## Protein abundance in FBXO31-knockout human HEK293T cells (1 to 350 of 5601)

Human HEK293T cells lacking FBXO31 were profiled by whole-cell proteomics with isobaric labelling. FBXO31 is the substrate receptor of an SCF (SKP1–CUL1–F-box) ubiquitin ligase that recognises proteins ending in a C-terminal amide and targets them for proteasomal degradation. These control cells express no FBXO31 and were treated for 12 h with Shield-1, the small molecule used to stabilise a degron-tagged FBXO31 in the matched induced samples.

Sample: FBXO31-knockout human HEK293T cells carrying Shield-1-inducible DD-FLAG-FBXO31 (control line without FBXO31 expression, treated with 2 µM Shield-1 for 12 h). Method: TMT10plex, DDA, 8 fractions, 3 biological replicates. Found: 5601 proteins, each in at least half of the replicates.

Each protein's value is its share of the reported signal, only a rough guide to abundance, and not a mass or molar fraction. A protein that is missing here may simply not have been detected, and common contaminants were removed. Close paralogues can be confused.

HSPA8: 4500 ppm; HSP90AB1: 4300 ppm; ACTB: 3900 ppm; PRKDC: 3700 ppm; EEF1A1: 3700 ppm; DYNC1H1: 3500 ppm; HSPA1B: 3400 ppm; ENO1: 3300 ppm; GAPDH: 3100 ppm; EEF2: 3100 ppm; MYH9: 3000 ppm; FASN: 2900 ppm; VIM: 2800 ppm; PKM: 2800 ppm; PARP1: 2600 ppm; NCL: 2600 ppm; HSP90B1: 2600 ppm; HSP90AA1: 2500 ppm; HSPA5: 2500 ppm; FLNA: 2300 ppm; MKI67: 2300 ppm; HSPD1: 2300 ppm.
HNRNPM: 2200 ppm; HNRNPU: 2100 ppm; TUBA1B: 2100 ppm; CCT8: 2100 ppm; HSPA9: 2000 ppm; TPR: 1900 ppm; MYH10: 1900 ppm; SPTAN1: 1900 ppm; H1-2: 1900 ppm; EPRS1: 1900 ppm; EIF3A: 1900 ppm; CKB: 1900 ppm; RANBP2: 1800 ppm; FKBP4: 1800 ppm; NPM1: 1800 ppm; DSP: 1800 ppm; RPS27A: 1800 ppm; GCN1: 1700 ppm; YWHAE: 1700 ppm; LDHB: 1700 ppm; PABPC1: 1700 ppm; GPI: 1700 ppm.
PRPF8: 1600 ppm; HSPA4: 1600 ppm; VCL: 1600 ppm; SMC3: 1600 ppm; PPIA: 1500 ppm; CLTC: 1500 ppm; SPTBN1: 1500 ppm; EIF4A1: 1500 ppm; ACTN4: 1500 ppm; MTHFD1: 1500 ppm; ACLY: 1500 ppm; TOP2A: 1500 ppm; SUPT16H: 1500 ppm; PRDX1: 1500 ppm; ALDOA: 1500 ppm; EIF4G1: 1500 ppm; STIP1: 1500 ppm; TLN1: 1400 ppm; ATP5F1A: 1400 ppm; H4C1: 1400 ppm; DDX21: 1400 ppm; PA2G4: 1400 ppm.
CCT5: 1400 ppm; PDIA4: 1400 ppm; SMC1A: 1400 ppm; CANX: 1400 ppm; P4HB: 1400 ppm; PDIA3: 1400 ppm; HNRNPA1: 1400 ppm; SNRNP200: 1400 ppm; NONO: 1300 ppm; SMC2: 1300 ppm; EZR: 1300 ppm; CCT2: 1300 ppm; KTN1: 1300 ppm; MACF1: 1300 ppm; TCOF1: 1300 ppm; DDX46: 1300 ppm; MDN1: 1300 ppm; NUMA1: 1300 ppm; H3-3A: 1300 ppm; PGK1: 1200 ppm; LDHA: 1200 ppm; LRPPRC: 1200 ppm.
SND1: 1200 ppm; RAD50: 1200 ppm; GART: 1200 ppm; SFPQ: 1200 ppm; XRCC6: 1200 ppm; EEA1: 1200 ppm; HDLBP: 1200 ppm; DDX5: 1200 ppm; LMNB1: 1200 ppm; NOLC1: 1200 ppm; MATR3: 1200 ppm; UBA1: 1200 ppm; HNRNPK: 1200 ppm; CALR: 1200 ppm; FLNB: 1200 ppm; HNRNPA2B1: 1200 ppm; HNRNPC: 1200 ppm; RPL3: 1200 ppm; CCT3: 1100 ppm; DHX9: 1100 ppm; CKAP5: 1100 ppm; KIF5B: 1100 ppm.
KHSRP: 1100 ppm; CHD4: 1100 ppm; RPS3: 1100 ppm; RPL6: 1100 ppm; VCP: 1100 ppm; XRCC5: 1100 ppm; IQGAP1: 1100 ppm; TKT: 1100 ppm; SF3B1: 1100 ppm; LARS1: 1100 ppm; PLEC: 1100 ppm; CCT7: 1100 ppm; SMC4: 1100 ppm; HMGB1: 1100 ppm; SOD1: 1000 ppm; PRRC2C: 1000 ppm; SMARCA5: 1000 ppm; MCM6: 1000 ppm; CAND1: 1000 ppm; NASP: 1000 ppm; ATP5F1B: 1000 ppm; SSB: 1000 ppm.
CCT4: 1000 ppm; RRBP1: 1000 ppm; HUWE1: 1000 ppm; SERBP1: 1000 ppm; ATP1A1: 1000 ppm; YARS1: 1000 ppm; TARS1: 1000 ppm; AHCY: 1000 ppm; TOP1: 980 ppm; RPL5: 980 ppm; DIAPH1: 980 ppm; PGAM1: 970 ppm; MCM4: 960 ppm; RPL4: 950 ppm; EEF1G: 950 ppm; RSL1D1: 940 ppm; RBMX: 940 ppm; SYNCRIP: 930 ppm; HNRNPL: 920 ppm; CCT6A: 920 ppm; IGF2BP1: 910 ppm; TCP1: 910 ppm.
EIF3C: 910 ppm; NUDC: 900 ppm; BCAP31: 900 ppm; IARS1: 900 ppm; EIF3B: 890 ppm; TRIM28: 890 ppm; VARS1: 890 ppm; PHB2: 890 ppm; PDCD6IP: 880 ppm; PPIB: 880 ppm; DDX3X: 880 ppm; KRT8: 880 ppm; CSE1L: 870 ppm; CAD: 870 ppm; RPS3A: 870 ppm; G3BP1: 870 ppm; UBR4: 860 ppm; ILF3: 860 ppm; GOLGB1: 860 ppm; YBX1: 860 ppm; NPEPPS: 850 ppm; AARS1: 850 ppm.
PLS3: 850 ppm; HYOU1: 850 ppm; LMNB2: 850 ppm; SLK: 840 ppm; CFL1: 840 ppm; RPS4X: 840 ppm; SF3B2: 840 ppm; ATP2A2: 830 ppm; EIF5B: 820 ppm; THRAP3: 820 ppm; MCM7: 820 ppm; RUVBL2: 810 ppm; PGD: 810 ppm; AKAP12: 810 ppm; IMMT: 810 ppm; COPA: 800 ppm; MAP1B: 800 ppm; DARS1: 800 ppm; DDB1: 800 ppm; ANXA6: 790 ppm; TUFM: 790 ppm; LTA4H: 790 ppm.
DNMT1: 780 ppm; RPL23A: 780 ppm; CSDE1: 770 ppm; SLC25A5: 770 ppm; RPS10: 770 ppm; PSMD2: 760 ppm; EIF4B: 760 ppm; AHNAK: 760 ppm; SRRM2: 760 ppm; USP9X: 750 ppm; DDX1: 750 ppm; CKAP4: 750 ppm; PABPC4: 750 ppm; EPPK1: 750 ppm; RPS2: 750 ppm; MCM2: 750 ppm; LARP1: 740 ppm; SF3A1: 740 ppm; FUBP1: 740 ppm; NAA15: 740 ppm; YWHAZ: 740 ppm; COPB2: 740 ppm.
STMN1: 740 ppm; MCM3: 740 ppm; EIF4G2: 730 ppm; RPL17: 730 ppm; ATAD3A: 730 ppm; BCLAF1: 730 ppm; NME1: 730 ppm; GANAB: 730 ppm; TRAP1: 730 ppm; RPL13: 730 ppm; PSMC1: 720 ppm; NSF: 720 ppm; MTREX: 720 ppm; RPN1: 720 ppm; SLC25A3: 720 ppm; SPEN: 720 ppm; SUPT5H: 720 ppm; DDX39B: 720 ppm; QARS1: 710 ppm; EFTUD2: 710 ppm; U2SURP: 710 ppm; HSD17B4: 710 ppm.
LMNA: 700 ppm; KPNB1: 700 ppm; PSIP1: 700 ppm; EPB41L2: 700 ppm; ABCF1: 700 ppm; GOT2: 700 ppm; SSRP1: 700 ppm; GDI2: 690 ppm; MAP4: 690 ppm; NOP2: 690 ppm; RTCB: 690 ppm; IRS4: 690 ppm; DDX17: 690 ppm; XPO1: 690 ppm; HNRNPH1: 690 ppm; RPS6: 690 ppm; HSPH1: 680 ppm; MARS1: 680 ppm; SF3B3: 680 ppm; TPM4: 680 ppm; BAZ1B: 680 ppm; RPL13A: 680 ppm.
ADAR: 670 ppm; ANXA2: 670 ppm; RPS8: 670 ppm; GMPS: 670 ppm; ATIC: 670 ppm; DNAJC7: 670 ppm; PTMA: 670 ppm; NUP93: 670 ppm; CENPF: 660 ppm; DEK: 660 ppm; PFKL: 660 ppm; RRM1: 660 ppm; RPS16: 660 ppm; MDH2: 660 ppm; PDS5A: 660 ppm; MDH1: 660 ppm; RARS1: 650 ppm; PYGL: 650 ppm; GTF2I: 650 ppm; SON: 650 ppm; HNRNPDL: 650 ppm; IPO5: 640 ppm.
AP3B1: 640 ppm; RPL7: 640 ppm; MSH6: 640 ppm; RPL19: 640 ppm; SRRT: 640 ppm; PHGDH: 640 ppm; RCC2: 640 ppm; H2AX: 630 ppm; DCTN1: 630 ppm; HSPE1: 630 ppm; DHX15: 630 ppm; UPF1: 630 ppm; PSMD3: 630 ppm; SAFB2: 630 ppm; MYBBP1A: 630 ppm; PDCD11: 630 ppm; HSPA4L: 630 ppm; RPL10: 630 ppm; VDAC1: 620 ppm; DHX30: 620 ppm; PFN1: 620 ppm; XRN2: 620 ppm.
PNN: 620 ppm; RBM28: 620 ppm; EIF5A: 610 ppm; PSMD1: 610 ppm; RIF1: 610 ppm; ACIN1: 610 ppm; PCNT: 610 ppm; TPP2: 610 ppm; CACYBP: 610 ppm; TPI1: 610 ppm; RPL21: 600 ppm; RPL7A: 600 ppm; AFG3L2: 600 ppm; HEATR1: 600 ppm; RPS13: 600 ppm; POLR2A: 600 ppm; PCNA: 600 ppm; EIF4G3: 600 ppm; MIA3: 600 ppm; RBM14: 600 ppm; RPL28: 590 ppm; ABCE1: 590 ppm.
RACK1: 590 ppm; UBA2: 590 ppm; PAICS: 590 ppm; EIF3L: 590 ppm; UCHL1: 590 ppm; TCERG1: 590 ppm; GLUD1: 590 ppm; DDX18: 590 ppm; HNRNPD: 580 ppm; RPS9: 580 ppm; HADHA: 580 ppm; MYO6: 580 ppm; HARS1: 580 ppm; CUL4B: 580 ppm; PRMT5: 580 ppm; NNT: 580 ppm; GARS1: 580 ppm; SRSF1: 580 ppm; PSMD11: 580 ppm; RANGAP1: 570 ppm.

The most abundant proteins are the usual ones of a fast-growing cultured line: HSP70 and HSP90 chaperones, actin, translation elongation factors, and glycolytic enzymes such as enolase, GAPDH and pyruvate kinase. The proliferation marker Ki-67 and DNA-PK catalytic subunit also rank near the top, which fits an actively dividing transformed cell.